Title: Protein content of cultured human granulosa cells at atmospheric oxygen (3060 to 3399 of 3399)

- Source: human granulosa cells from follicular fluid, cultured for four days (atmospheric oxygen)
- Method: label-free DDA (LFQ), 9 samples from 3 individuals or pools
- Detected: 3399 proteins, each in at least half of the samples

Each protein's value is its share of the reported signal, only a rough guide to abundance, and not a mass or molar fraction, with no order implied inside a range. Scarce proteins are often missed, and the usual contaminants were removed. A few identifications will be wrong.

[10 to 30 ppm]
symbol,protein
A2ML1,Alpha-2-macroglobulin-like protein 1
AAAS,Aladin
AARS2,"Alanine--tRNA ligase, mitochondrial"
AASDHPPT,L-aminoadipate-semialdehyde dehydrogenase-phosphopantetheinyl transferase
ABCB7,"Iron-sulfur clusters transporter ABCB7, mitochondrial"
ACY1,Aminoacylase-1
ADAM17,Disintegrin and metalloproteinase domain-containing protein 17
ADCY6/ADCY5,Adenylate cyclase type 6
ADNP,Activity-dependent neuroprotector homeobox protein
ADPRH,ADP-ribosylhydrolase ARH1
AGPAT1,1-acyl-sn-glycerol-3-phosphate acyltransferase alpha
ALDH1A3,Retinaldehyde dehydrogenase 3
ALG11,"GDP-Man:Man(3)GlcNAc(2)-PP-Dol alpha-1,2-mannosyltransferase"
AMFR,E3 ubiquitin-protein ligase AMFR
ANK2,Ankyrin-2
ANK3,Ankyrin-3
ANKRD13A,Ankyrin repeat domain-containing protein 13A
APOBEC3C,DNA dC->dU-editing enzyme APOBEC-3C
AQR,RNA helicase aquarius
ARFGAP2,ADP-ribosylation factor GTPase-activating protein 2
ARHGAP35,Rho GTPase-activating protein 35
ARHGAP42,Rho GTPase-activating protein 42
ARHGDIB,Rho GDP-dissociation inhibitor 2
ARHGEF1,Rho guanine nucleotide exchange factor 1
ARID1A,AT-rich interactive domain-containing protein 1A
ASCC2,Activating signal cointegrator 1 complex subunit 2
ASMTL,Probable bifunctional dTTP/UTP pyrophosphatase/methyltransferase protein
ATPAF1,ATP synthase mitochondrial F1 complex assembly factor 1
ATPAF2,ATP synthase mitochondrial F1 complex assembly factor 2
ATXN2,Ataxin-2
AUH,"Methylglutaconyl-CoA hydratase, mitochondrial"
B3GALT6,"Beta-1,3-galactosyltransferase 6"
BAG5,BAG family molecular chaperone regulator 5
BCAP29,B-cell receptor-associated protein 29
BID,BH3-interacting domain death agonist
BMPR2,Bone morphogenetic protein receptor type-2
BNIP3L,BCL2/adenovirus E1B 19 kDa protein-interacting protein 3-like
BOP1,Ribosome biogenesis protein BOP1
BRK1,Protein BRICK1
C11orf68,UPF0696 protein C11orf68
C19orf25,UPF0449 protein C19orf25
C6orf89,Bombesin receptor-activated protein C6orf89
CA5B,"Carbonic anhydrase 5B, mitochondrial"
CAMK1/CAMK1D,Calcium/calmodulin-dependent protein kinase type 1
CARMIL1,F-actin-uncapping protein LRRC16A
CBX1,Chromobox protein homolog 1
CDK16,Cyclin-dependent kinase 16
CDK9,Cyclin-dependent kinase 9
CEBPZ,CCAAT/enhancer-binding protein zeta
CHAMP1,Chromosome alignment-maintaining phosphoprotein 1
CHMP4A,Charged multivesicular body protein 4a
CHPF2,Chondroitin sulfate glucuronyltransferase
CIAO1,Probable cytosolic iron-sulfur protein assembly protein CIAO1
CLCN7,H(+)/Cl(-) exchange transporter 7
CLGN,Calmegin
CLIC3,Chloride intracellular channel protein 3
CLN3,Battenin
CLYBL,"Citramalyl-CoA lyase, mitochondrial"
CNNM3,Metal transporter CNNM3
CNOT9,CCR4-NOT transcription complex subunit 9
COL5A2,Collagen alpha-2(V) chain
COMMD2,COMM domain-containing protein 2
COQ7,"NADPH-dependent 3-demethoxyubiquinone 3-hydroxylase, mitochondrial"
CRIP2,Cysteine-rich protein 2
CTIF,CBP80/20-dependent translation initiation factor
CTSG,Cathepsin G
CTSS,Cathepsin S
CUX1,Protein CASP
DAB2IP,Disabled homolog 2-interacting protein
DCTD,Deoxycytidylate deaminase
DDI2,Protein DDI1 homolog 2
DDX39A,ATP-dependent RNA helicase DDX39A
DDX56,Probable ATP-dependent RNA helicase DDX56
DHX16,Pre-mRNA-splicing factor ATP-dependent RNA helicase DHX16
DIAPH1,Protein diaphanous homolog 1
DIAPH2,Protein diaphanous homolog 2
DIS3,Exosome complex exonuclease RRP44
DIS3L2,DIS3-like exonuclease 2
DMAC2L,"ATP synthase subunit s, mitochondrial"
DPP10,Inactive dipeptidyl peptidase 10
DTD1,D-aminoacyl-tRNA deacylase 1
EIF4E2,Eukaryotic translation initiation factor 4E type 2
ELP3,Elongator complex protein 3
EMC10,ER membrane protein complex subunit 10
ENG,Endoglin
EXOSC2,Exosome complex component RRP4
EXOSC7,Exosome complex component RRP42
FADD,FAS-associated death domain protein
FAM234A,Protein FAM234A
FBXL20,F-box/LRR-repeat protein 20
FBXO7,F-box only protein 7
FERMT3,Fermitin family homolog 3
FKBP14,Peptidyl-prolyl cis-trans isomerase FKBP14
FLAD1,FAD synthase
FNTA,Protein farnesyltransferase/geranylgeranyltransferase type-1 subunit alpha
FXYD6,FXYD domain-containing ion transport regulator 6
GBP6,Guanylate-binding protein 6
GCC1,GRIP and coiled-coil domain-containing protein 1
GGT7,Glutathione hydrolase 7
GIGYF2,GRB10-interacting GYF protein 2
GOLGA1,Golgin subfamily A member 1
GPR89B/GPR89A,Golgi pH regulator B
GREB1,Protein GREB1
GSDME,Gasdermin-E
GSK3B,Glycogen synthase kinase-3 beta
GSTT1,Glutathione S-transferase theta-1
GSTT2B/GSTT2,Glutathione S-transferase theta-2B
GTF2F2,General transcription factor IIF subunit 2
H1-3,Histone H1.3
HACD2,Very-long-chain (3R)-3-hydroxyacyl-CoA dehydratase 2
HAT1,Histone acetyltransferase type B catalytic subunit
HLA-DPA1,"HLA class II histocompatibility antigen, DP alpha 1 chain"
HMCN1,Hemicentin-1
HMGN1,Non-histone chromosomal protein HMG-14
HS1BP3,HCLS1-binding protein 3
HSPA12A,Heat shock 70 kDa protein 12A
HSPB6,Heat shock protein beta-6
HSPBP1,Hsp70-binding protein 1
HTATSF1,17S U2 SnRNP complex component HTATSF1
IFIT5,Interferon-induced protein with tetratricopeptide repeats 5
IK,Protein Red
IKBKG,NF-kappa-B essential modulator
IMPDH1,Inosine-5'-monophosphate dehydrogenase 1
INPP5K,Inositol polyphosphate 5-phosphatase K
INPPL1,"Phosphatidylinositol 3,4,5-trisphosphate 5-phosphatase 2"
INTS14,Integrator complex subunit 14
IRF2BPL,Probable E3 ubiquitin-protein ligase IRF2BPL
ISCA1,"Iron-sulfur cluster assembly 1 homolog, mitochondrial"
ITGA2B,Integrin alpha-IIb
ITM2B,Integral membrane protein 2B
IWS1,Protein IWS1 homolog
JMJD6,Bifunctional arginine demethylase and lysyl-hydroxylase JMJD6
KIF2A,Kinesin-like protein KIF2A
LARP4,La-related protein 4
LGALSL,Galectin-related protein
LPIN2,Phosphatidate phosphatase LPIN2
LPL,Lipoprotein lipase
LSM14A,Protein LSM14 homolog A
LTN1,E3 ubiquitin-protein ligase listerin
LUZP1,Leucine zipper protein 1
LZTFL1,Leucine zipper transcription factor-like protein 1
MAP1S,Microtubule-associated protein 1S
MAP4K4/TNIK,Mitogen-activated protein kinase kinase kinase kinase 4
MAPRE3,Microtubule-associated protein RP/EB family member 3
MARS2,"Methionine--tRNA ligase, mitochondrial"
MCM3,DNA replication licensing factor MCM3
ME3,"NADP-dependent malic enzyme, mitochondrial"
MELTF,Melanotransferrin
METTL1,tRNA (guanine-N(7)-)-methyltransferase
METTL13,eEF1A lysine and N-terminal methyltransferase
MICALL1,MICAL-like protein 1
MOSPD2,Motile sperm domain-containing protein 2
MPHOSPH10,U3 small nucleolar ribonucleoprotein protein MPP10
MPO,Myeloperoxidase
MRI1,Methylthioribose-1-phosphate isomerase
MRPL2,Large ribosomal subunit protein uL2m
MSH2,DNA mismatch repair protein Msh2
MSH6,DNA mismatch repair protein Msh6
MSRA,Mitochondrial peptide methionine sulfoxide reductase
MTIF2,"Translation initiation factor IF-2, mitochondrial"
MTIF3,"Translation initiation factor IF-3, mitochondrial"
MTRES1,Mitochondrial transcription rescue factor 1
MTRR,Methionine synthase reductase
MYL6B,Myosin light chain 6B
NARS2,Asparaginyl-tRNA synthetase
NCAM1,Neural cell adhesion molecule 1
NCKIPSD,NCK-interacting protein with SH3 domain
NDUFAF5,"Arginine-hydroxylase NDUFAF5, mitochondrial"
NECAP2,Adaptin ear-binding coat-associated protein 2
NELFCD,Negative elongation factor C/D
NF2,Merlin
NFKB2,Nuclear factor NF-kappa-B p100 subunit
NMRAL1,NmrA-like family domain-containing protein 1
NOC4L,Nucleolar complex protein 4 homolog
NOL11,Nucleolar protein 11
NOL3,Nucleolar protein 3
NOP16,Nucleolar protein 16
NPEPL1,Probable aminopeptidase NPEPL1
NUBPL,Iron-sulfur cluster transfer protein NUBPL
NUDCD1,NudC domain-containing protein 1
NUDT16L1,Tudor-interacting repair regulator protein
NUDT18,8-oxo-dGDP phosphatase NUDT18
NUP50,Nuclear pore complex protein Nup50
OPLAH,5-oxoprolinase
OSBPL1A,Oxysterol-binding protein-related protein 1
OSBPL9,Oxysterol-binding protein-related protein 9
PAPOLA,Poly(A) polymerase alpha
PBRM1,Protein polybromo-1
PCNP,PEST proteolytic signal-containing nuclear protein
PCYT2,Ethanolamine-phosphate cytidylyltransferase
PELP1,"Proline-, glutamic acid- and leucine-rich protein 1"
PES1,Pescadillo homolog
PGAP6,Post-GPI attachment to proteins factor 6
PHIP,PH-interacting protein
PIP4K2B,Phosphatidylinositol 5-phosphate 4-kinase type-2 beta
PKP1,Plakophilin-1
PKP2,Plakophilin-2
PLCB3,"1-phosphatidylinositol 4,5-bisphosphate phosphodiesterase beta-3"
PLRG1,Pleiotropic regulator 1
PLXND1,Plexin-D1
POGLUT2,Protein O-glucosyltransferase 2
POLR2D,DNA-directed RNA polymerase II subunit RPB4
PPM1F,Protein phosphatase 1F
PPP2R1B,Serine/threonine-protein phosphatase 2A 65 kDa regulatory subunit A beta isoform
PPP3R1,Calcineurin subunit B type 1
PPP4R1,Serine/threonine-protein phosphatase 4 regulatory subunit 1
PRKACB,cAMP-dependent protein kinase catalytic subunit beta
PTP4A2/PTP4A1,Protein tyrosine phosphatase type IVA 2
PTS,6-pyruvoyl tetrahydrobiopterin synthase
PVR,Poliovirus receptor
QNG1,Queuosine 5'-phosphate N-glycosylase/hydrolase
RAB12,Ras-related protein Rab-12
RABEP2,Rab GTPase-binding effector protein 2
RABGAP1,Rab GTPase-activating protein 1
RAF1,RAF proto-oncogene serine/threonine-protein kinase
RALGAPA2,Ral GTPase-activating protein subunit alpha-2
RALGAPB,Ral GTPase-activating protein subunit beta
RAP2A,Ras-related protein Rap-2a
RASAL2,Ras GTPase-activating protein nGAP
RAVER1,Ribonucleoprotein PTB-binding 1
RBBP9,Serine hydrolase RBBP9
RBM17,Splicing factor 45
RBM26,RNA-binding protein 26
RBMXL1,"RNA binding motif protein, X-linked-like-1"
RCC1L,RCC1-like G exchanging factor-like protein
RELCH,RAB11-binding protein RELCH
REPS1,RalBP1-associated Eps domain-containing protein 1
RFC1,Replication factor C subunit 1
RHOB,Rho-related GTP-binding protein RhoB
RHOBTB3,Rho-related BTB domain-containing protein 3
RIC8A,Chaperone Ric-8A
RICTOR,Rapamycin-insensitive companion of mTOR
RNMT,mRNA cap guanine-N(7) methyltransferase
RPF2,Ribosome production factor 2 homolog
RRP1B,Ribosomal RNA processing protein 1 homolog B
RTN4IP1,"NAD(P)H oxidoreductase RTN4IP1, mitochondrial"
S100A14,Protein S100-A14
S100B,Protein S100-B
SARDH,"Sarcosine dehydrogenase, mitochondrial"
SCYL2,SCY1-like protein 2
SDHC,"Succinate dehydrogenase cytochrome b560 subunit, mitochondrial"
SEC11C,Signal peptidase complex catalytic subunit SEC11C
SELENOH,Selenoprotein H
SEMA3A,Semaphorin-3A
SERPINE1,Plasminogen activator inhibitor 1
SERPING1,Plasma protease C1 inhibitor
SETD3,Actin-histidine N-methyltransferase
SGCD,Delta-sarcoglycan
SH3PXD2B,SH3 and PX domain-containing protein 2B
SHC1,SHC-transforming protein 1
SLC30A7,Zinc transporter 7
SLC39A6,Zinc transporter ZIP6
SLTM,SAFB-like transcription modulator
SMCHD1,Structural maintenance of chromosomes flexible hinge domain-containing protein 1
SNRPF,Small nuclear ribonucleoprotein F
SNTB1,Beta-1-syntrophin
SNX17,Sorting nexin-17
SNX21,Sorting nexin-21
SPECC1,Cytospin-B
SPNS1,Protein spinster homolog 1
SPTB,"Spectrin beta chain, erythrocytic"
SREBF1,Sterol regulatory element-binding protein 1
SRR,Serine racemase
STAG2,Cohesin subunit SA-2
STAT2,Signal transducer and activator of transcription 2
STAT5B/STAT5A,Signal transducer and activator of transcription 5B
STBD1,Starch-binding domain-containing protein 1
STK11IP,Serine/threonine-protein kinase 11-interacting protein
STK3,Serine/threonine-protein kinase 3
TAB1,TGF-beta-activated kinase 1 and MAP3K7-binding protein 1
TACC1,Transforming acidic coiled-coil-containing protein 1
TBC1D17,TBC1 domain family member 17
TBL3,Transducin beta-like protein 3
TCAF2,TRPM8 channel-associated factor 2
TGFB1,Transforming growth factor beta-1 proprotein
THEM6,Protein THEM6
THYN1,Thymocyte nuclear protein 1
TIMM21,Mitochondrial import inner membrane translocase subunit Tim21
TMEM135,Transmembrane protein 135
TMT1B,Thiol S-methyltransferase TMT1B
TP53I11,Tumor protein p53-inducible protein 11
TP53RK,EKC/KEOPS complex subunit TP53RK
TRAPPC11,Trafficking protein particle complex subunit 11
TRIM24,Transcription intermediary factor 1-alpha
TTC9C,Tetratricopeptide repeat protein 9C
TTN,Titin
TUBGCP2,Gamma-tubulin complex component 2
UACA,Uveal autoantigen with coiled-coil domains and ankyrin repeats
UBAP2,Ubiquitin-associated protein 2
UBE2H,Ubiquitin-conjugating enzyme E2 H
UBE3A,Ubiquitin-protein ligase E3A
UBLCP1,Ubiquitin-like domain-containing CTD phosphatase 1
ULBP1,UL16-binding protein 1
UPF2,Regulator of nonsense transcripts 2
USP11,Ubiquitin carboxyl-terminal hydrolase 11
USP24,Ubiquitin carboxyl-terminal hydrolase 24
UTP14A,U3 small nucleolar RNA-associated protein 14 homolog A
UTP15,U3 small nucleolar RNA-associated protein 15 homolog
UTP4,U3 small nucleolar RNA-associated protein 4 homolog
VIPAS39,Spermatogenesis-defective protein 39 homolog
VPS11,Vacuolar protein sorting-associated protein 11 homolog
VPS35L,VPS35 endosomal protein-sorting factor-like
VPS37B,Vacuolar protein sorting-associated protein 37B
VPS53,Vacuolar protein sorting-associated protein 53 homolog
VRK2,Serine/threonine-protein kinase VRK2
WASH3P/WASH2P/WASH6P/…,Putative WAS protein family homolog 3
WASL,Actin nucleation-promoting factor WASL
WBP11,WW domain-binding protein 11
WDR3,WD repeat-containing protein 3
WDR44,WD repeat-containing protein 44
WNK1,Serine/threonine-protein kinase WNK1
XPO5,Exportin-5
XRN1,5'-3' exoribonuclease 1
YIF1B,Protein YIF1B
ZC3H15,Zinc finger CCCH domain-containing protein 15
ZC3H4,Zinc finger CCCH domain-containing protein 4

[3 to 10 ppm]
gene name,protein
ACOX2,Peroxisomal acyl-coenzyme A oxidase 2
ALDH1A1,Aldehyde dehydrogenase 1A1
ARMC8,Armadillo repeat-containing protein 8
ATRX,Transcriptional regulator ATRX
CLCN3,H(+)/Cl(-) exchange transporter 3
COL18A1,Collagen alpha-1(XVIII) chain
CP,Ceruloplasmin
DCP1A,mRNA-decapping enzyme 1A
DHX40,Probable ATP-dependent RNA helicase DHX40
DMD,Dystrophin
HERC2,E3 ubiquitin-protein ligase HERC2
HOMER1,Homer protein homolog 1
INHBA,Inhibin beta A chain
IVL,Involucrin
KRT7,"Keratin, type II cytoskeletal 7"
LIMD1,LIM domain-containing protein 1
MCM7,DNA replication licensing factor MCM7
MTFR1L,Mitochondrial fission regulator 1-like
NFKB1,Nuclear factor NF-kappa-B p105 subunit
NT5DC2,5'-nucleotidase domain-containing protein 2
RPP30,Ribonuclease P protein subunit p30
SRPK2,SRSF protein kinase 2
UAP1L1,UDP-N-acetylhexosamine pyrophosphorylase-like protein 1
UTP3,Something about silencing protein 10